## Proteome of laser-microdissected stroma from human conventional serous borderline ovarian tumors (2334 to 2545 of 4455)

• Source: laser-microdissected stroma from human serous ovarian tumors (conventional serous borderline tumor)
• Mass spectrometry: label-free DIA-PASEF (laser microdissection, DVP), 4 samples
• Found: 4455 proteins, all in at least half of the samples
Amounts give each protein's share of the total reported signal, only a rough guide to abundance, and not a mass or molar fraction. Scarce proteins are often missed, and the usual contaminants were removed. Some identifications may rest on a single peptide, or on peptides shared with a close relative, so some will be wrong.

Phospholipid scramblase 3 (PLSCR3): 32 ppm; Superkiller complex protein 2 (SKIC2): 32 ppm; Mediator of RNA polymerase II transcription subunit 23 (MED23): 32 ppm; Immunity-related GTPase family Q protein (IRGQ): 32 ppm; Protein scribble homolog (SCRIB): 32 ppm; YTH domain-containing protein 1 (YTHDC1): 32 ppm; Signal peptidase complex subunit 2 (SPCS2): 32 ppm; Rho guanine nucleotide exchange factor 6 (ARHGEF6): 32 ppm; Neudesin (NENF): 32 ppm; Ubiquitin-like modifier-activating enzyme 6 (UBA6): 32 ppm; ATP-dependent RNA helicase DHX30 (DHX30): 32 ppm; Protein kish-A (TMEM167A): 32 ppm; Sigma intracellular receptor 2 (TMEM97): 32 ppm; Alpha-ketoglutarate-dependent dioxygenase FTO (FTO): 32 ppm; Ubiquitin-like protein ISG15 (ISG15): 32 ppm; Haloacid dehalogenase-like hydrolase domain-containing protein 2 (HDHD2): 32 ppm; Conserved oligomeric Golgi complex subunit 6 (COG6): 32 ppm; Nucleolysin TIAR (TIAL1): 32 ppm; ATP-dependent RNA helicase DDX54 (DDX54): 32 ppm.
Interferon-inducible double-stranded RNA-dependent protein kinase activator A (PRKRA): 32 ppm; COMM domain-containing protein 5 (COMMD5): 32 ppm; Titin (TTN): 32 ppm; Cofilin-2 (CFL2): 32 ppm; Large ribosomal subunit protein bL12m (MRPL12): 31 ppm; Protein phosphatase 1 regulatory subunit 21 (PPP1R21): 31 ppm; RNA-binding protein 15 (RBM15): 31 ppm; Alpha-mannosidase 2C1 (MAN2C1): 31 ppm; WW domain-binding protein 11 (WBP11): 31 ppm; Protein FAM50A (FAM50A): 31 ppm; Nucleolar protein 16 (NOP16): 31 ppm, detected in 3 of 4; Pescadillo homolog (PES1): 31 ppm; Microtubule-associated protein 1 light chain 3 beta 2 (MAP1LC3B2/MAP1LC3B/MAP1LC3A): 31 ppm; Prefoldin subunit 2 (PFDN2): 31 ppm; Cullin-3 (CUL3): 31 ppm; Sushi, nidogen and EGF-like domain-containing protein 1 (SNED1): 31 ppm; Glycerol-3-phosphate phosphatase (PGP): 31 ppm; Succinate--CoA ligase [GDP-forming] subunit beta, mitochondrial (SUCLG2): 31 ppm; PITH domain-containing protein 1 (PITHD1): 31 ppm.
Inverted formin-2 (INF2): 31 ppm; Importin-4 (IPO4): 31 ppm; Serine-protein kinase ATM (ATM): 31 ppm; Multidrug resistance-associated protein 1 (ABCC1): 31 ppm; Switch-associated protein 70 (SWAP70): 31 ppm; Cleavage stimulation factor subunit 3 (CSTF3): 31 ppm; Eukaryotic translation initiation factor 1A, Y-chromosomal (EIF1AY/EIF1AX): 31 ppm; Heterogeneous nuclear ribonucleoprotein L-like (HNRNPLL): 31 ppm; 1-phosphatidylinositol 4,5-bisphosphate phosphodiesterase delta-1 (PLCD1): 31 ppm; Translation initiation factor eIF2B subunit delta (EIF2B4): 31 ppm; Ankycorbin (RAI14): 31 ppm; Engulfment and cell motility protein 1 (ELMO1): 31 ppm; Nucleoside diphosphate kinase 3 (NME3): 31 ppm; Kinesin-like protein KIF13B (KIF13B): 31 ppm; Lactadherin (MFGE8): 31 ppm, detected in 3 of 4; Zinc finger protein 185 (ZNF185): 31 ppm; Proteasomal ubiquitin receptor ADRM1 (ADRM1): 31 ppm; CCR4-NOT transcription complex subunit 1 (CNOT1): 31 ppm; Cadherin-5 (CDH5): 31 ppm.
PIH1 domain-containing protein 1 (PIH1D1): 31 ppm; Serine/threonine-protein phosphatase CPPED1 (CPPED1): 31 ppm; Inositol 1,4,5-trisphosphate-gated calcium channel ITPR1 (ITPR1): 31 ppm; Serine/threonine-protein kinase Nek7 (NEK7): 31 ppm; Alpha-taxilin (TXLNA): 31 ppm; Guanine nucleotide-binding protein-like 1 (GNL1): 31 ppm; Glutathione S-transferase Mu 2 (GSTM2): 31 ppm; Mannose-1-phosphate guanylyltransferase regulatory subunit alpha (GMPPA): 31 ppm; Synaptogyrin-2 (SYNGR2): 30 ppm; Cyclin-dependent kinase 9 (CDK9): 30 ppm; Translocating chain-associated membrane protein 1 (TRAM1): 30 ppm; N-alpha-acetyltransferase 15, NatA auxiliary subunit (NAA15): 30 ppm; Pro-cathepsin H (CTSH): 30 ppm; Ribose-phosphate pyrophosphokinase 1 (PRPS1): 30 ppm; Vacuolar protein sorting-associated protein 4A (VPS4A): 30 ppm; Coronin-2B (CORO2B): 30 ppm; Sister chromatid cohesion protein PDS5 homolog B (PDS5B): 30 ppm; Disintegrin and metalloproteinase domain-containing protein 10 (ADAM10): 30 ppm; Alpha-(1,6)-fucosyltransferase (FUT8): 30 ppm.
CXXC motif containing zinc binding protein (CZIB): 30 ppm; Testin (TES): 30 ppm; Complement factor H-related protein 2 (CFHR2/CFHR1): 30 ppm; Mitogen-activated protein kinase kinase kinase kinase 5 (MAP4K5): 30 ppm; Transmembrane protein 11, mitochondrial (TMEM11): 30 ppm; Ubiquitin-associated protein 2-like (UBAP2L): 30 ppm; Plasma membrane calcium-transporting ATPase 1 (ATP2B1): 30 ppm; Na(+)/H(+) exchange regulatory cofactor NHE-RF2 (NHERF2): 30 ppm; Integrin beta-5 (ITGB5): 30 ppm; Eukaryotic translation initiation factor 2A (EIF2A): 30 ppm; Porimin (TMEM123): 30 ppm; RNA binding protein fox-1 homolog 2 (RBFOX2/RBFOX1): 30 ppm; Nucleosome-remodeling factor subunit BPTF (BPTF): 30 ppm, detected in 3 of 4; Mitogen-activated protein kinase kinase kinase 19 (MAP3K19): 30 ppm, detected in 3 of 4; Stathmin-2 (STMN2): 30 ppm; N-acetylglucosamine-6-phosphate deacetylase (AMDHD2): 30 ppm; Double-strand break repair protein MRE11 (MRE11): 30 ppm; Mitochondrial-processing peptidase subunit alpha (PMPCA): 30 ppm; Ena/VASP-like protein (EVL): 30 ppm.
Cullin-1 (CUL1): 30 ppm; GH3 domain-containing protein (GHDC): 30 ppm; Derlin-1 (DERL1): 30 ppm; Armadillo repeat-containing X-linked protein 1 (ARMCX1): 30 ppm; NADH dehydrogenase [ubiquinone] 1 beta subcomplex subunit 3 (NDUFB3): 30 ppm; Dehydrogenase/reductase SDR family member 4 (DHRS4): 30 ppm; Ataxin-10 (ATXN10): 30 ppm; Negative elongation factor B (NELFB): 30 ppm; Aminopeptidase NAALADL1 (NAALADL1): 30 ppm; Complex I assembly factor ACAD9, mitochondrial (ACAD9): 30 ppm; Multiple epidermal growth factor-like domains protein 6 (MEGF6): 30 ppm; FH1/FH2 domain-containing protein 1 (FHOD1): 30 ppm; HBS1-like protein (HBS1L): 30 ppm; Catenin alpha-2 (CTNNA2): 30 ppm; Putative glutathione hydrolase 3 proenzyme (GGT3P/GGT1/GGT2P): 30 ppm; 7SK snRNA methylphosphate capping enzyme (MEPCE): 30 ppm; ATP-dependent 6-phosphofructokinase, platelet type (PFKP): 30 ppm; SAFB-like transcription modulator (SLTM): 30 ppm; ERO1-like protein alpha (ERO1A): 30 ppm.
DNA repair protein complementing XP-C cells (XPC): 30 ppm; Cell cycle control protein 50A (TMEM30A): 30 ppm; Caspase recruitment domain-containing protein 19 (CARD19): 29 ppm; Arpin (ARPIN): 29 ppm; DENN domain-containing protein 2B (DENND2B): 29 ppm; Cleavage and polyadenylation specificity factor subunit 1 (CPSF1): 29 ppm; Prefoldin subunit 1 (PFDN1): 29 ppm; Laminin subunit beta-3 (LAMB3): 29 ppm; Beta-adrenergic receptor kinase 1 (GRK2): 29 ppm; Protein unc-45 homolog A (UNC45A): 29 ppm; BICD family-like cargo adapter 1 (BICDL1): 29 ppm, detected in 3 of 4; Haloacid dehalogenase-like hydrolase domain-containing protein 3 (HDHD3): 29 ppm; U6 snRNA-associated Sm-like protein LSm1 (LSM1): 29 ppm; Charged multivesicular body protein 2b (CHMP2B): 29 ppm; Ubiquitin-like modifier-activating enzyme ATG7 (ATG7): 29 ppm; Nucleolar pre-ribosomal-associated protein 1 (URB1): 29 ppm; Supervillin (SVIL): 29 ppm; Phosphatidylinositol 5-phosphate 4-kinase type-2 gamma (PIP4K2C): 29 ppm; Apolipoprotein(a) (LPA): 29 ppm, detected in 3 of 4.
High mobility group protein B3 (HMGB3): 29 ppm; Vesicle transport through interaction with t-SNAREs homolog 1B (VTI1B): 29 ppm; Numb-like protein (NUMBL): 29 ppm; Lariat debranching enzyme (DBR1): 29 ppm; Serine/threonine-protein kinase MRCK beta (CDC42BPB): 29 ppm; Inosine triphosphate pyrophosphatase (ITPA): 29 ppm; Translation initiation factor eIF2B subunit alpha (EIF2B1): 29 ppm; Developmentally-regulated GTP-binding protein 2 (DRG2): 29 ppm; Queuosine 5'-phosphate N-glycosylase/hydrolase (QNG1): 29 ppm; Exocyst complex component 3 (EXOC3): 29 ppm; Adenylosuccinate lyase (ADSL): 29 ppm; Propionyl-CoA carboxylase alpha chain, mitochondrial (PCCA): 29 ppm; Protein PAT1 homolog 1 (PATL1): 29 ppm; Ubiquitin-like modifier-activating enzyme 7 (UBA7): 29 ppm; NF-kappa-B inhibitor alpha (NFKBIA): 29 ppm; NADH dehydrogenase [ubiquinone] 1 alpha subcomplex subunit 12 (NDUFA12): 29 ppm; Transcription elongation factor SPT6 (SUPT6H): 29 ppm; Probable E3 ubiquitin-protein ligase IRF2BPL (IRF2BPL): 29 ppm; Rho-associated protein kinase 2 (ROCK2): 29 ppm.
Inter-alpha-trypsin inhibitor heavy chain H5 (ITIH5): 29 ppm; Geranylgeranyl transferase type-2 subunit alpha (RABGGTA): 29 ppm; DNA repair protein XRCC1 (XRCC1): 29 ppm; Cyclin-dependent kinase 4 (CDK4): 29 ppm; Cytochrome b5 (CYB5A): 29 ppm; NADH dehydrogenase [ubiquinone] iron-sulfur protein 8, mitochondrial (NDUFS8): 29 ppm; Epsilon-sarcoglycan (SGCE): 29 ppm; SH3 domain-binding protein 1 (SH3BP1): 29 ppm; Protein adenylyltransferase SelO, mitochondrial (SELENOO): 29 ppm; Zinc phosphodiesterase ELAC protein 2 (ELAC2): 29 ppm, detected in 2 of 4; Nuclear pore membrane glycoprotein 210 (NUP210): 29 ppm; Stromal membrane-associated protein 2 (SMAP2): 29 ppm; EF-hand calcium-binding domain-containing protein 5 (EFCAB5): 29 ppm, detected in 3 of 4; Alpha-catulin (CTNNAL1): 29 ppm; Protein MIX23 (MIX23): 29 ppm; Protein XRP2 (RP2): 29 ppm; Serine protease HTRA2, mitochondrial (HTRA2): 29 ppm; Fructose-2,6-bisphosphatase TIGAR (TIGAR): 29 ppm; Cytoplasmic dynein 1 light intermediate chain 2 (DYNC1LI2): 28 ppm.
Prefoldin subunit 6 (PFDN6): 28 ppm; V-type proton ATPase subunit S1 (ATP6AP1): 28 ppm; DnaJ homolog subfamily C member 13 (DNAJC13): 28 ppm; Plasma membrane calcium-transporting ATPase 4 (ATP2B4): 28 ppm; Inactive C-alpha-formylglycine-generating enzyme 2 (SUMF2): 28 ppm; YTH domain-containing family protein 3 (YTHDF3): 28 ppm; UBX domain-containing protein 4 (UBXN4): 28 ppm; Integrator complex subunit 10 (INTS10): 28 ppm; Angiotensin-converting enzyme (ACE): 28 ppm; Elongation factor G, mitochondrial (GFM1): 28 ppm; C-Jun-amino-terminal kinase-interacting protein 4 (SPAG9): 28 ppm; Methylthioribose-1-phosphate isomerase (MRI1): 28 ppm; Focal adhesion kinase 1 (PTK2): 28 ppm; Leukotriene C4 synthase (LTC4S): 28 ppm, detected in 3 of 4; Cdc42 effector protein 1 (CDC42EP1): 28 ppm; Choline/ethanolaminephosphotransferase 1 (CEPT1): 28 ppm; Ras-related protein Rap-2c (RAP2C): 28 ppm, detected in 3 of 4; Disks large homolog 1 (DLG1): 28 ppm; Calcium/calmodulin-dependent protein kinase type II subunit delta (CAMK2D): 28 ppm.
Arf-GAP with SH3 domain, ANK repeat and PH domain-containing protein 1 (ASAP1): 28 ppm; LanC-like protein 2 (LANCL2): 28 ppm; RUN and FYVE domain-containing protein 2 (RUFY2): 28 ppm; Ras-related protein Rab-33B (RAB33B): 28 ppm; Multimerin-2 (MMRN2): 28 ppm; F-box-like/WD repeat-containing protein TBL1XR1 (TBL1XR1): 28 ppm; Epidermal growth factor receptor substrate 15 (EPS15): 28 ppm; Transmembrane protein 214 (TMEM214): 28 ppm; Calcium homeostasis endoplasmic reticulum protein (CHERP): 28 ppm; Cell adhesion molecule CEACAM8 (CEACAM8): 28 ppm, detected in 3 of 4; Myosin light chain 6B (MYL6B): 28 ppm; Mortality factor 4-like protein 2 (MORF4L2): 28 ppm; Phosphomannomutase 2 (PMM2): 28 ppm; Proton-coupled zinc antiporter SLC30A1 (SLC30A1): 28 ppm; Anamorsin (CIAPIN1): 28 ppm; Scinderin (SCIN): 28 ppm; Ribosomal biogenesis protein LAS1L (LAS1L): 28 ppm; DNA-directed RNA polymerases I and III subunit RPAC2 (POLR1D): 28 ppm; Serine/threonine-protein kinase PAK 1 (PAK1): 28 ppm.
NPC intracellular cholesterol transporter 2 (NPC2): 28 ppm; Optineurin (OPTN): 28 ppm; Amino acid transporter heavy chain SLC3A2 (SLC3A2): 28 ppm.